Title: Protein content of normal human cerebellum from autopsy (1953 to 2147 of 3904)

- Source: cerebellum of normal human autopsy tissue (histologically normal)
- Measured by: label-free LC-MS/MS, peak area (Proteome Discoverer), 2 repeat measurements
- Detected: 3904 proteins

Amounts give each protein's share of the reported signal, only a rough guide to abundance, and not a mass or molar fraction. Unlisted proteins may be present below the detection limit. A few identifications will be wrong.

1953. Protein turtle homolog B (IGSF9B) | 23 ppm
1954. Sorting nexin-4 (SNX4) | 23 ppm
1955. Long-chain-fatty-acid--CoA ligase 4 (ACSL4) | 23 ppm, seen in 1 of 2
1956. Endoplasmic reticulum junction formation protein lunapark (LNPK) | 23 ppm
1957. Very long-chain specific acyl-CoA dehydrogenase, mitochondrial (ACADVL) | 23 ppm
1958. Hyaluronan and proteoglycan link protein 4 (HAPLN4) | 23 ppm
1959. 5'-deoxynucleotidase HDDC2 (HDDC2) | 23 ppm
1960. Cytotoxic granule associated RNA binding protein TIA1 (TIA1) | 23 ppm
1961. GMP synthase [glutamine-hydrolyzing] (GMPS) | 23 ppm
1962. Huntingtin-interacting protein 1 (HIP1) | 23 ppm, seen in 1 of 2
1963. Splicing regulator ARVCF (ARVCF) | 23 ppm
1964. UDP-N-acetylglucosamine--peptide N-acetylglucosaminyltransferase 110 kDa subunit (OGT) | 23 ppm
1965. Transformer-2 protein homolog beta (TRA2B) | 23 ppm
1966. WD repeat and FYVE domain-containing protein 1 (WDFY1) | 23 ppm
1967. Protein rogdi homolog (ROGDI) | 23 ppm
1968. Leucine--tRNA ligase, cytoplasmic (LARS1) | 23 ppm
1969. FACT complex subunit SSRP1 (SSRP1) | 23 ppm
1970. Bifunctional arginine demethylase and lysyl-hydroxylase JMJD6 (JMJD6) | 23 ppm
1971. Phosphoribosyl pyrophosphate synthase-associated protein 1 (PRPSAP1) | 23 ppm
1972. MYG1 exonuclease (MYG1) | 23 ppm
1973. Ubiquilin-1 (UBQLN1) | 23 ppm
1974. Ubiquilin-4 (UBQLN4) | 23 ppm
1975. Centrosomal protein of 76 kDa (CEP76) | 23 ppm
1976. Nucleolysin TIAR (TIAL1) | 23 ppm
1977. Spartin (SPART) | 23 ppm
1978. Putative RNA-binding protein Luc7-like 1 (LUC7L) | 23 ppm
1979. Glutamate decarboxylase 1 (GAD1) | 23 ppm
1980. Pterin-4-alpha-carbinolamine dehydratase (PCBD1) | 22 ppm, seen in 1 of 2
1981. Actin-related protein 2/3 complex subunit 3 (ARPC3) | 22 ppm
1982. Nucleolar protein 56 (NOP56) | 22 ppm
1983. PDZ and LIM domain protein 5 (PDLIM5) | 22 ppm
1984. Sorting nexin-6 (SNX6) | 22 ppm
1985. Solute carrier family 12 member 4 (SLC12A4) | 22 ppm
1986. Endophilin-B1 (SH3GLB1) | 22 ppm
1987. 5-hydroxymethyl-dUMP N-hydrolase (DNPH1) | 22 ppm
1988. Ras-related protein R-Ras (RRAS) | 22 ppm
1989. Triple functional domain protein (TRIO) | 22 ppm
1990. Ras GTPase-activating protein-binding protein 2 (G3BP2) | 22 ppm
1991. Serine/arginine repetitive matrix protein 1 (SRRM1) | 22 ppm
1992. AP-1 complex subunit mu-1 (AP1M1) | 22 ppm
1993. Aspartoacylase (ASPA) | 22 ppm
1994. V-type proton ATPase 116 kDa subunit a 4 (ATP6V0A4) | 22 ppm, seen in 1 of 2
1995. Stearoyl-CoA desaturase 5 (SCD5) | 22 ppm
1996. Tyrosine-protein phosphatase non-receptor type 23 (PTPN23) | 22 ppm
1997. Acylamino-acid-releasing enzyme (APEH) | 22 ppm
1998. Diablo IAP-binding mitochondrial protein (DIABLO) | 22 ppm
1999. Beta-2-glycoprotein 1 (APOH) | 22 ppm
2000. Protein piccolo (PCLO) | 22 ppm
2001. DOMON domain-containing protein FRRS1L (FRRS1L) | 22 ppm
2002. Fatty acid-binding protein, heart (FABP3) | 22 ppm
2003. Transportin-3 (TNPO3) | 22 ppm
2004. Syntaxin-binding protein 5-like (STXBP5L) | 22 ppm
2005. Medium-chain specific acyl-CoA dehydrogenase, mitochondrial (ACADM) | 22 ppm
2006. Peptidyl-prolyl cis-trans isomerase FKBP8 (FKBP8) | 22 ppm
2007. Cyclin-dependent kinase 14 (CDK14) | 22 ppm, seen in 1 of 2
2008. Dystonin (DST) | 22 ppm
2009. Sodium- and chloride-dependent GABA transporter 3 (SLC6A11) | 22 ppm
2010. CCA tRNA nucleotidyltransferase 1, mitochondrial (TRNT1) | 22 ppm
2011. Signal-regulatory protein gamma (SIRPG) | 22 ppm
2012. AP-3 complex subunit mu-1 (AP3M1) | 21 ppm
2013. AP-1 complex subunit mu-2 (AP1M2) | 21 ppm, seen in 1 of 2
2014. Nuclear receptor coactivator 5 (NCOA5) | 21 ppm
2015. Electron transfer flavoprotein-ubiquinone oxidoreductase, mitochondrial (ETFDH) | 21 ppm
2016. Aminopeptidase B (RNPEP) | 21 ppm
2017. Sodium- and chloride-dependent creatine transporter 1 (SLC6A8) | 21 ppm, seen in 1 of 2
2018. Collagen alpha-1(I) chain (COL1A1) | 21 ppm, seen in 1 of 2
2019. Flavin reductase (NADPH) (BLVRB) | 21 ppm
2020. Exocyst complex component 2 (EXOC2) | 21 ppm
2021. Dystrobrevin alpha (DTNA) | 21 ppm
2022. Pre-mRNA-processing factor 40 homolog A (PRPF40A) | 21 ppm
2023. SLIT-ROBO Rho GTPase-activating protein 3 (SRGAP3) | 21 ppm
2024. Synaptojanin-2-binding protein (SYNJ2BP) | 21 ppm
2025. Putative lipid scramblase CLPTM1 (CLPTM1) | 21 ppm, seen in 1 of 2
2026. PITH domain-containing protein 1 (PITHD1) | 21 ppm
2027. Small nuclear ribonucleoprotein E (SNRPE) | 21 ppm
2028. Catenin alpha-1 (CTNNA1) | 21 ppm
2029. Ubiquitin carboxyl-terminal hydrolase 34 (USP34) | 21 ppm, seen in 1 of 2
2030. Aldo-keto reductase family 1 member C2 (AKR1C2) | 21 ppm
2031. Major prion protein (PRNP) | 21 ppm
2032. E3 ubiquitin/ISG15 ligase TRIM25 (TRIM25) | 21 ppm
2033. Large ribosomal subunit protein eL15 (RPL15) | 21 ppm
2034. Band 4.1-like protein 5 (EPB41L5) | 21 ppm
2035. Band 4.1-like protein 4B (EPB41L4B) | 21 ppm
2036. Haloacid dehalogenase-like hydrolase domain-containing protein 3 (HDHD3) | 21 ppm
2037. Protein unc-13 homolog A (UNC13A) | 21 ppm
2038. 1,4-alpha-glucan-branching enzyme (GBE1) | 21 ppm
2039. Prolow-density lipoprotein receptor-related protein 1 (LRP1) | 21 ppm
2040. Trafficking protein particle complex subunit 3 (TRAPPC3) | 21 ppm, seen in 1 of 2
2041. Thiosulfate sulfurtransferase (TST) | 21 ppm
2042. Tubulin--tyrosine ligase-like protein 12 (TTLL12) | 21 ppm
2043. Ryanodine receptor 2 (RYR2) | 21 ppm
2044. Integrin-linked kinase-associated serine/threonine phosphatase 2C (ILKAP) | 21 ppm
2045. Cyclin-dependent kinase 18 (CDK18) | 21 ppm, seen in 1 of 2
2046. Cullin-associated NEDD8-dissociated protein 2 (CAND2) | 21 ppm
2047. Torsin-1A-interacting protein 1 (TOR1AIP1) | 21 ppm
2048. SH3-containing GRB2-like protein 3-interacting protein 1 (SGIP1) | 21 ppm
2049. Protein transport protein Sec24C (SEC24C) | 21 ppm
2050. Sister chromatid cohesion protein PDS5 homolog A (PDS5A) | 21 ppm, seen in 1 of 2
2051. Transmembrane protein 65 (TMEM65) | 21 ppm
2052. Sorting nexin-1 (SNX1) | 21 ppm
2053. Nicotinamide phosphoribosyltransferase (NAMPT) | 20 ppm
2054. E3 ubiquitin-protein ligase CHIP (STUB1) | 20 ppm
2055. Hyccin 2 (HYCC2) | 20 ppm
2056. Ubiquitin-like-conjugating enzyme ATG3 (ATG3) | 20 ppm
2057. Protein EFR3 homolog B (EFR3B) | 20 ppm
2058. Complement component C1q receptor (CD93) | 20 ppm, seen in 1 of 2
2059. Rho-associated protein kinase 2 (ROCK2) | 20 ppm
2060. Protocadherin Fat 2 (FAT2) | 20 ppm
2061. Large ribosomal subunit protein uL2 (RPL8) | 20 ppm
2062. Adipose-secreted signaling protein (ADISSP) | 20 ppm, seen in 1 of 2
2063. Gamma-glutamylaminecyclotransferase (GGACT) | 20 ppm
2064. Clustered mitochondria protein homolog (CLUH) | 20 ppm
2065. Structural maintenance of chromosomes protein 3 (SMC3) | 20 ppm
2066. Prefoldin subunit 3 (VBP1) | 20 ppm, seen in 1 of 2
2067. Aminoacyl tRNA synthase complex-interacting multifunctional protein 2 (AIMP2) | 20 ppm
2068. Regulating synaptic membrane exocytosis protein 1 (RIMS1) | 20 ppm
2069. NAD-dependent protein deacetylase sirtuin-3, mitochondrial (SIRT3) | 20 ppm
2070. Novel acetylcholine receptor chaperone (TMEM35A) | 20 ppm
2071. Tricarboxylate transport protein, mitochondrial (SLC25A1) | 20 ppm
2072. Nuclear distribution protein nudE homolog 1 (NDE1) | 20 ppm
2073. Nuclear distribution protein nudE-like 1 (NDEL1) | 20 ppm
2074. Serine racemase (SRR) | 20 ppm
2075. Inactive phospholipase C-like protein 2 (PLCL2) | 20 ppm
2076. Ermin (ERMN) | 20 ppm
2077. Ornithine aminotransferase, mitochondrial (OAT) | 20 ppm
2078. YLP motif-containing protein 1 (YLPM1) | 20 ppm
2079. Programmed cell death protein 10 (PDCD10) | 20 ppm
2080. Catenin delta-2 (CTNND2) | 20 ppm
2081. Apoptotic chromatin condensation inducer in the nucleus (ACIN1) | 20 ppm
2082. Secretogranin-2 (SCG2) | 20 ppm
2083. Synaptopodin-2 (SYNPO2) | 20 ppm, seen in 1 of 2
2084. Unconventional myosin-VI (MYO6) | 20 ppm
2085. Mitochondrial Rho GTPase 2 (RHOT2) | 20 ppm
2086. Phosphatidylinositide phosphatase SAC2 (INPP5F) | 20 ppm, seen in 1 of 2
2087. Syntaxin-binding protein 3 (STXBP3) | 20 ppm
2088. Nucleolar protein 3 (NOL3) | 20 ppm
2089. Ras-related protein Rab-6D (RAB6D) | 20 ppm
2090. DCN1-like protein 1 (DCUN1D1) | 20 ppm
2091. Dedicator of cytokinesis protein 6 (DOCK6) | 19 ppm, seen in 1 of 2
2092. Dedicator of cytokinesis protein 7 (DOCK7) | 19 ppm, seen in 1 of 2
2093. Eukaryotic translation initiation factor 3 subunit B (EIF3B) | 19 ppm
2094. 28 kDa heat- and acid-stable phosphoprotein (PDAP1) | 19 ppm
2095. Receptor-type tyrosine-protein phosphatase delta (PTPRD) | 19 ppm
2096. Protein XRP2 (RP2) | 19 ppm
2097. Tripartite motif-containing protein 72 (TRIM72) | 19 ppm
2098. Renin receptor (ATP6AP2) | 19 ppm
2099. Target of Myb1 membrane trafficking protein (TOM1) | 19 ppm
2100. Proteasome subunit beta type-4 (PSMB4) | 19 ppm, seen in 1 of 2
2101. Inter-alpha-trypsin inhibitor heavy chain H4 (ITIH4) | 19 ppm
2102. Malectin (MLEC) | 19 ppm
2103. RNA-binding protein Musashi homolog 2 (MSI2) | 19 ppm, seen in 1 of 2
2104. COP9 signalosome complex subunit 8 (COPS8) | 19 ppm
2105. Glucosidase 2 subunit beta (PRKCSH) | 19 ppm
2106. WD repeat-containing protein 82 (WDR82) | 19 ppm
2107. Receptor-type tyrosine-protein phosphatase S (PTPRS) | 19 ppm
2108. 5'-AMP-activated protein kinase catalytic subunit alpha-2 (PRKAA2) | 19 ppm
2109. Metaxin-3 (MTX3) | 19 ppm
2110. Sulfotransferase 4A1 (SULT4A1) | 19 ppm
2111. Sec1 family domain-containing protein 1 (SCFD1) | 19 ppm
2112. ERI1 exoribonuclease 3 (ERI3) | 19 ppm
2113. Protein SCAI (SCAI) | 19 ppm
2114. Splicing regulatory glutamine/lysine-rich protein 1 (SREK1) | 19 ppm
2115. BAG family molecular chaperone regulator 5 (BAG5) | 19 ppm
2116. FUN14 domain-containing protein 2 (FUNDC2) | 19 ppm
2117. Immunoglobulin heavy constant mu (IGHM) | 19 ppm
2118. Zinc finger protein 512 (ZNF512) | 19 ppm
2119. Multifunctional methyltransferase subunit TRM112-like protein (TRMT112) | 19 ppm
2120. Reticulocalbin-2 (RCN2) | 19 ppm
2121. Small ribosomal subunit protein eS17 (RPS17) | 19 ppm
2122. Poly(U)-binding-splicing factor PUF60 (PUF60) | 19 ppm
2123. Kynurenine--oxoglutarate transaminase 1 (KYAT1) | 18 ppm
2124. 26S proteasome non-ATPase regulatory subunit 12 (PSMD12) | 18 ppm
2125. Enhancer of rudimentary homolog (ERH) | 18 ppm
2126. GTP-binding protein Rheb (RHEB) | 18 ppm
2127. ATPase family AAA domain-containing protein 3A (ATAD3A) | 18 ppm
2128. Aldo-keto reductase family 1 member C3 (AKR1C3) | 18 ppm
2129. Scaffold attachment factor B2 (SAFB2) | 18 ppm, seen in 1 of 2
2130. SWI/SNF-related matrix-associated actin-dependent regulator of chromatin subfamily E member 1 (SMARCE1) | 18 ppm
2131. WD repeat-containing protein 37 (WDR37) | 18 ppm
2132. Atlastin-2 (ATL2) | 18 ppm
2133. Actin-binding LIM protein 2 (ABLIM2) | 18 ppm
2134. Protein Red (IK) | 18 ppm
2135. IST1 homolog (IST1) | 18 ppm
2136. Double-strand-break repair protein rad21 homolog (RAD21) | 18 ppm
2137. BTB/POZ domain-containing protein KCTD8 (KCTD8) | 18 ppm
2138. Mitofusin-2 (MFN2) | 18 ppm
2139. Vacuolar protein sorting-associated protein 4B (VPS4B) | 18 ppm
2140. Importin subunit alpha-3 (KPNA4) | 18 ppm
2141. Interferon-induced protein with tetratricopeptide repeats 5 (IFIT5) | 18 ppm
2142. Zinc finger ZZ-type and EF-hand domain-containing protein 1 (ZZEF1) | 18 ppm
2143. Presequence protease, mitochondrial (PITRM1) | 18 ppm
2144. Receptor-type tyrosine-protein phosphatase alpha (PTPRA) | 18 ppm
2145. Bisphosphoglycerate mutase (BPGM) | 18 ppm, seen in 1 of 2
2146. Ubiquitin-like modifier-activating enzyme 6 (UBA6) | 18 ppm
2147. Kinectin (KTN1) | 18 ppm